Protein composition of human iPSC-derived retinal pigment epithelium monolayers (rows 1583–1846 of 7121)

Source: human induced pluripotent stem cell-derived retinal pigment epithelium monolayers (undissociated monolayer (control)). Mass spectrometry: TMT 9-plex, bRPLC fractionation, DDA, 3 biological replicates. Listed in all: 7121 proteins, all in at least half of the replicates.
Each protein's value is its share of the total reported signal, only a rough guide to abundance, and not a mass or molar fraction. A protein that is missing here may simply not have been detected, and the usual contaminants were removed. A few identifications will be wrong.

rank	gene_name	protein_name	share (%)
1583	PPID	Peptidyl-prolyl cis-trans isomerase D	0.016
1584	HEBP2	Heme-binding protein 2	0.016
1585	ALDH1B1	Aldehyde dehydrogenase X, mitochondrial	0.016
1586	ITGA3	Integrin alpha-3	0.016
1587	NIPSNAP1	Protein NipSnap homolog 1	0.016
1588	SART1	U4/U6.U5 tri-snRNP-associated protein 1	0.015
1589	FUBP3	Far upstream element-binding protein 3	0.015
1590	CRELD2	Protein disulfide isomerase CRELD2	0.015
1591	H1-0	Histone H1.0	0.015
1592	TOM1	Target of Myb1 membrane trafficking protein	0.015
1593	PRKAA1	5'-AMP-activated protein kinase catalytic subunit alpha-1	0.015
1594	LZTFL1	Leucine zipper transcription factor-like protein 1	0.015
1595	XRN2	5'-3' exoribonuclease 2	0.015
1596	ADAM9	Disintegrin and metalloproteinase domain-containing protein 9	0.015
1597	FMR1	Fragile X messenger ribonucleoprotein 1	0.015
1598	SNRNP70	U1 small nuclear ribonucleoprotein 70 kDa	0.015
1599	LEMD2	LEM domain-containing protein 2	0.015
1600	PDS5A	Sister chromatid cohesion protein PDS5 homolog A	0.015
1601	SRSF9	Serine/arginine-rich splicing factor 9	0.015
1602	PCYT1A	Choline-phosphate cytidylyltransferase A	0.015
1603	THUMPD1	THUMP domain-containing protein 1	0.015
1604	PRKCA	Protein kinase C alpha type	0.015
1605	ATP6V0A2	V-type proton ATPase 116 kDa subunit a 2	0.015
1606	VPS35L	VPS35 endosomal protein-sorting factor-like	0.015
1607	OGDHL	2-oxoglutarate dehydrogenase-like, mitochondrial	0.015
1608	PLEKHA7	Pleckstrin homology domain-containing family A member 7	0.015
1609	STXBP1	Syntaxin-binding protein 1	0.015
1610	COL4A1	Collagen alpha-1(IV) chain	0.015
1611	CRMP1	Dihydropyrimidinase-related protein 1	0.015
1612	NCLN	BOS complex subunit NCLN	0.015
1613	H2AZ2/H2AZ1	Histone H2A.V	0.015
1614	AIP	AH receptor-interacting protein	0.015
1615	XPOT	Exportin-T	0.015
1616	EIF1/EIF1B	Eukaryotic translation initiation factor 1	0.015
1617	MICU1	Calcium uptake protein 1, mitochondrial	0.015
1618	PSMB2	Proteasome subunit beta type-2	0.015
1619	TNS3	Tensin-3	0.015
1620	SYAP1	Synapse-associated protein 1	0.015
1621	NQO2	Ribosyldihydronicotinamide dehydrogenase [quinone]	0.015
1622	RAB3D	Ras-related protein Rab-3D	0.015
1623	GTPBP4	GTP-binding protein 4	0.015
1624	TCERG1	Transcription elongation regulator 1	0.015
1625	MSRA	Mitochondrial peptide methionine sulfoxide reductase	0.015
1626	TCEA1	Transcription elongation factor A protein 1	0.015
1627	MRPL11	Large ribosomal subunit protein uL11m	0.015
1628	TUBA4A	Tubulin alpha-4A chain	0.015
1629	SARM1	NAD(+) hydrolase SARM1	0.015
1630	THBS1	Thrombospondin-1	0.015
1631	SCYL1	N-terminal kinase-like protein	0.015
1632	NHLRC2	NHL repeat-containing protein 2	0.015
1633	FKBP5	Peptidyl-prolyl cis-trans isomerase FKBP5	0.015
1634	RBMX	RNA-binding motif protein, X chromosome	0.015
1635	TPM4	Tropomyosin alpha-4 chain	0.015
1636	EML4	Echinoderm microtubule-associated protein-like 4	0.015
1637	SNX27	Sorting nexin-27	0.015
1638	SON	Protein SON	0.015
1639	BROX	BRO1 domain-containing protein BROX	0.015
1640	CDV3	Protein CDV3 homolog	0.015
1641	DLG1	Disks large homolog 1	0.015
1642	TRIOBP	TRIO and F-actin-binding protein	0.015
1643	UFL1	E3 UFM1-protein ligase 1	0.015
1644	TOMM40	Mitochondrial import receptor subunit TOM40 homolog	0.015
1645	SRP14	Signal recognition particle 14 kDa protein	0.015
1646	GSK3B	Glycogen synthase kinase-3 beta	0.015
1647	THNSL1	Threonine synthase-like 1	0.015
1648	CPZ	Carboxypeptidase Z	0.015
1649	GOLGA3	Golgin subfamily A member 3	0.015
1650	PLGRKT	Plasminogen receptor (KT)	0.015
1651	U2SURP	U2 snRNP-associated SURP motif-containing protein	0.015
1652	DNAJC5	DnaJ homolog subfamily C member 5	0.015
1653	HPRT1	Hypoxanthine-guanine phosphoribosyltransferase	0.015
1654	SEPTIN5	Septin-5	0.015
1655	PSMD7	26S proteasome non-ATPase regulatory subunit 7	0.015
1656	NDUFAF4	NADH dehydrogenase [ubiquinone] 1 alpha subcomplex assembly factor 4	0.015
1657	LRRC59	Leucine-rich repeat-containing protein 59	0.015
1658	C1QTNF5	Complement C1q tumor necrosis factor-related protein 5	0.015
1659	UQCRQ	Cytochrome b-c1 complex subunit 8	0.015
1660	CUL2	Cullin-2	0.015
1661	PDLIM7	PDZ and LIM domain protein 7	0.015
1662	DYNC2H1	Cytoplasmic dynein 2 heavy chain 1	0.015
1663	UBE4A	Ubiquitin conjugation factor E4 A	0.015
1664	PDS5B	Sister chromatid cohesion protein PDS5 homolog B	0.015
1665	WNK1	Serine/threonine-protein kinase WNK1	0.015
1666	FBLN2	Fibulin-2	0.015
1667	RAB3GAP1	Rab3 GTPase-activating protein catalytic subunit	0.015
1668	ETFB	Electron transfer flavoprotein subunit beta	0.015
1669	LIMCH1	LIM and calponin homology domains-containing protein 1	0.015
1670	TTC38	Tetratricopeptide repeat protein 38	0.015
1671	UBTF	Nucleolar transcription factor 1	0.015
1672	RPAP3	RNA polymerase II-associated protein 3	0.015
1673	ATP5PF	ATP synthase peripheral stalk subunit F6, mitochondrial	0.015
1674	SNX3	Sorting nexin-3	0.015
1675	PGRMC1	Membrane-associated progesterone receptor component 1	0.015
1676	PRNP	Major prion protein	0.015
1677	CCDC80	Coiled-coil domain-containing protein 80	0.015
1678	SDR39U1	Epimerase family protein SDR39U1	0.014
1679	HYI	Putative hydroxypyruvate isomerase	0.014
1680	SEMA3C	Semaphorin-3C	0.014
1681	CCN1	CCN family member 1	0.014
1682	WDR11	WD repeat-containing protein 11	0.014
1683	NDUFB10	NADH dehydrogenase [ubiquinone] 1 beta subcomplex subunit 10	0.014
1684	DDX18	ATP-dependent RNA helicase DDX18	0.014
1685	HINT3	Adenosine 5'-monophosphoramidase HINT3	0.014
1686	LPCAT1	Lysophosphatidylcholine acyltransferase 1	0.014
1687	DCXR	L-xylulose reductase	0.014
1688	NUDCD2	NudC domain-containing protein 2	0.014
1689	BAX	Apoptosis regulator BAX	0.014
1690	DNAJA3	DnaJ homolog subfamily A member 3, mitochondrial	0.014
1691	FKBP3	Peptidyl-prolyl cis-trans isomerase FKBP3	0.014
1692	PRELP	Prolargin	0.014
1693	COPZ1	Coatomer subunit zeta-1	0.014
1694	CHORDC1	Cysteine and histidine-rich domain-containing protein 1	0.014
1695	PRSS23	Serine protease 23	0.014
1696	VPS18	Vacuolar protein sorting-associated protein 18 homolog	0.014
1697	H3-3A	Histone H3.3	0.014
1698	FBXO2	F-box only protein 2	0.014
1699	MDK	Midkine	0.014
1700	SNCA	Alpha-synuclein	0.014
1701	RPS16	Small ribosomal subunit protein uS9	0.014
1702	UGDH	UDP-glucose 6-dehydrogenase	0.014
1703	RDH5	Retinol dehydrogenase 5	0.014
1704	GNAZ	Guanine nucleotide-binding protein G(z) subunit alpha	0.014
1705	SOAT1	Sterol O-acyltransferase 1	0.014
1706	ACTR1B	Beta-centractin	0.014
1707	EPS15	Epidermal growth factor receptor substrate 15	0.014
1708	DERA	Deoxyribose-phosphate aldolase	0.014
1709	DAZAP1	DAZ-associated protein 1	0.014
1710	WDR91	WD repeat-containing protein 91	0.014
1711	MAGOH	Protein mago nashi homolog	0.014
1712	EIF6	Eukaryotic translation initiation factor 6	0.014
1713	CLPTM1	Putative lipid scramblase CLPTM1	0.014
1714	ATP6V1G1	V-type proton ATPase subunit G 1	0.014
1715	CNPY2	Protein canopy homolog 2	0.014
1716	MBOAT7	Membrane-bound acylglycerophosphatidylinositol O-acyltransferase MBOAT7	0.014
1717	PDGFC	Platelet-derived growth factor C	0.014
1718	SRC	Proto-oncogene tyrosine-protein kinase Src	0.014
1719	RPS7	Small ribosomal subunit protein eS7	0.014
1720	TST	Thiosulfate sulfurtransferase	0.014
1721	AASDHPPT	L-aminoadipate-semialdehyde dehydrogenase-phosphopantetheinyl transferase	0.014
1722	GNA11	Guanine nucleotide-binding protein subunit alpha-11	0.014
1723	LPCAT3	Lysophospholipid acyltransferase 5	0.014
1724	ROCK1	Rho-associated protein kinase 1	0.014
1725	PPIL1	Peptidyl-prolyl cis-trans isomerase-like 1	0.014
1726	PRKAR1A	cAMP-dependent protein kinase type I-alpha regulatory subunit	0.014
1727	TSFM	Elongation factor Ts, mitochondrial	0.014
1728	PREPL	Prolyl endopeptidase-like	0.014
1729	RFTN1	Raftlin	0.014
1730	GTF2F1	General transcription factor IIF subunit 1	0.014
1731	PALS1	Protein PALS1	0.014
1732	ZYX	Zyxin	0.014
1733	STAU1	Double-stranded RNA-binding protein Staufen homolog 1	0.014
1734	NDUFV3	NADH dehydrogenase [ubiquinone] flavoprotein 3, mitochondrial	0.014
1735	AKT2	RAC-beta serine/threonine-protein kinase	0.014
1736	CLCN3	H(+)/Cl(-) exchange transporter 3	0.014
1737	BCKDHB	2-oxoisovalerate dehydrogenase subunit beta, mitochondrial	0.014
1738	SIRT2	NAD-dependent protein deacetylase sirtuin-2	0.014
1739	CLCC1	Chloride channel CLIC-like protein 1	0.014
1740	LUC7L3	Luc7-like protein 3	0.014
1741	CIAO1	Probable cytosolic iron-sulfur protein assembly protein CIAO1	0.014
1742	NDUFA2	NADH dehydrogenase [ubiquinone] 1 alpha subcomplex subunit 2	0.014
1743	PALM2AKAP2	PALM2-AKAP2 fusion protein	0.014
1744	ADRM1	Proteasomal ubiquitin receptor ADRM1	0.014
1745	RPL12	Large ribosomal subunit protein uL11	0.014
1746	PDK1	[Pyruvate dehydrogenase (acetyl-transferring)] kinase isozyme 1, mitochondrial	0.014
1747	FAM3C	Protein FAM3C	0.014
1748	WNT2B	Protein Wnt-2b	0.014
1749	LARS2	Leucine--tRNA ligase, mitochondrial	0.014
1750	SNW1	SNW domain-containing protein 1	0.014
1751	GLDC	Glycine dehydrogenase (decarboxylating), mitochondrial	0.014
1752	RFC1	Replication factor C subunit 1	0.014
1753	USP47	Ubiquitin carboxyl-terminal hydrolase 47	0.014
1754	RBM4	RNA-binding protein 4	0.014
1755	SLC16A3	Monocarboxylate transporter 4	0.014
1756	MAP1S	Microtubule-associated protein 1S	0.014
1757	EIF3J	Eukaryotic translation initiation factor 3 subunit J	0.014
1758	SHMT1	Serine hydroxymethyltransferase, cytosolic	0.013
1759	ARFGAP3	ADP-ribosylation factor GTPase-activating protein 3	0.013
1760	THYN1	Thymocyte nuclear protein 1	0.013
1761	CDKN2AIP	CDKN2A-interacting protein	0.013
1762	EXOC1	Exocyst complex component 1	0.013
1763	TBL2	Transducin beta-like protein 2	0.013
1764	XPO5	Exportin-5	0.013
1765	HMGCS1	Hydroxymethylglutaryl-CoA synthase, cytoplasmic	0.013
1766	KIF13B	Kinesin-like protein KIF13B	0.013
1767	FIS1	Mitochondrial fission 1 protein	0.013
1768	HDGFL3	Hepatoma-derived growth factor-related protein 3	0.013
1769	FUT8	Alpha-(1,6)-fucosyltransferase	0.013
1770	DNAJC7	DnaJ homolog subfamily C member 7	0.013
1771	MAOB	Amine oxidase [flavin-containing] B	0.013
1772	TECR	Very-long-chain enoyl-CoA reductase	0.013
1773	GPS1	COP9 signalosome complex subunit 1	0.013
1774	DAAM1	Disheveled-associated activator of morphogenesis 1	0.013
1775	PCNP	PEST proteolytic signal-containing nuclear protein	0.013
1776	RPL24	Large ribosomal subunit protein eL24	0.013
1777	HKDC1	Hexokinase HKDC1	0.013
1778	NEMF	Ribosome quality control complex subunit NEMF	0.013
1779	LRRC57	Leucine-rich repeat-containing protein 57	0.013
1780	PSMD5	26S proteasome non-ATPase regulatory subunit 5	0.013
1781	MOV10	Helicase MOV-10	0.013
1782	RAB11FIP1	Rab11 family-interacting protein 1	0.013
1783	THOC2	THO complex subunit 2	0.013
1784	UBE2Z	Ubiquitin-conjugating enzyme E2 Z	0.013
1785	EML1	Echinoderm microtubule-associated protein-like 1	0.013
1786	METAP2	Methionine aminopeptidase 2	0.013
1787	ALDH5A1	Succinate-semialdehyde dehydrogenase, mitochondrial	0.013
1788	MRE11	Double-strand break repair protein MRE11	0.013
1789	CD44	CD44 antigen	0.013
1790	UTP20	Small subunit processome component 20 homolog	0.013
1791	PNP	Purine nucleoside phosphorylase	0.013
1792	RPA3	Replication protein A 14 kDa subunit	0.013
1793	CBX1	Chromobox protein homolog 1	0.013
1794	HRAS	GTPase HRas	0.013
1795	PUDP	Pseudouridine-5'-phosphatase	0.013
1796	GORASP2	Golgi reassembly-stacking protein 2	0.013
1797	PAWR	PRKC apoptosis WT1 regulator protein	0.013
1798	PPP6R3	Serine/threonine-protein phosphatase 6 regulatory subunit 3	0.013
1799	SH3GLB2	Endophilin-B2	0.013
1800	TPRN	Taperin	0.013
1801	ABCF3	ATP-binding cassette sub-family F member 3	0.013
1802	SEC16A	Protein transport protein Sec16A	0.013
1803	PLD3	5'-3' exonuclease PLD3	0.013
1804	SELENOF	Selenoprotein F	0.013
1805	MYH8	Myosin-8	0.013
1806	DDI2	Protein DDI1 homolog 2	0.013
1807	FARSA	Phenylalanine--tRNA ligase alpha subunit	0.013
1808	DNAJC9	DnaJ homolog subfamily C member 9	0.013
1809	SPRYD4	SPRY domain-containing protein 4	0.013
1810	TUBB8	Tubulin beta-8 chain	0.013
1811	H2BC21/H2BC11/H2BC3	Histone H2B type 2-E	0.013
1812	EHD2	EH domain-containing protein 2	0.013
1813	BOD1L1	Biorientation of chromosomes in cell division protein 1-like 1	0.013
1814	UCHL5	Ubiquitin carboxyl-terminal hydrolase isozyme L5	0.013
1815	SEPTIN10	Septin-10	0.013
1816	BIN1	Myc box-dependent-interacting protein 1	0.013
1817	ADNP	Activity-dependent neuroprotector homeobox protein	0.013
1818	PLD5	Inactive phospholipase D5	0.013
1819	FTO	Alpha-ketoglutarate-dependent dioxygenase FTO	0.013
1820	TXNRD2	Thioredoxin reductase 2, mitochondrial	0.013
1821	UBA5	Ubiquitin-like modifier-activating enzyme 5	0.013
1822	GLIPR2	Golgi-associated plant pathogenesis-related protein 1	0.013
1823	FABP3	Fatty acid-binding protein, heart	0.013
1824	VPS4A	Vacuolar protein sorting-associated protein 4A	0.013
1825	EIF2B5	Translation initiation factor eIF2B subunit epsilon	0.013
1826	BTF3L4	Transcription factor BTF3 homolog 4	0.013
1827	NUDT5	ADP-sugar pyrophosphatase	0.013
1828	GBA1	Lysosomal acid glucosylceramidase	0.013
1829	CZIB	CXXC motif containing zinc binding protein	0.013
1830	INPPL1	Phosphatidylinositol 3,4,5-trisphosphate 5-phosphatase 2	0.013
1831	GALNT2	Polypeptide N-acetylgalactosaminyltransferase 2	0.013
1832	AP2S1	AP-2 complex subunit sigma	0.013
1833	HDHD5	Haloacid dehalogenase-like hydrolase domain-containing 5	0.013
1834	RBM22	Pre-mRNA-splicing factor RBM22	0.013
1835	MRPL46	Large ribosomal subunit protein mL46	0.013
1836	GPSM1	G-protein-signaling modulator 1	0.013
1837	AHCTF1	Protein ELYS	0.013
1838	ACSS1	Acetyl-coenzyme A synthetase 2-like, mitochondrial	0.013
1839	ABCC4	ATP-binding cassette sub-family C member 4	0.013
1840	EXOSC10	Exosome complex component 10	0.013
1841	BANF1	Barrier-to-autointegration factor	0.013
1842	MIOS	GATOR2 complex protein MIOS	0.013
1843	LMBRD1	Lysosomal cobalamin transport escort protein LMBD1	0.013
1844	SUPT6H	Transcription elongation factor SPT6	0.013
1845	PDCD5	Programmed cell death protein 5	0.013
1846	SMU1	WD40 repeat-containing protein SMU1	0.013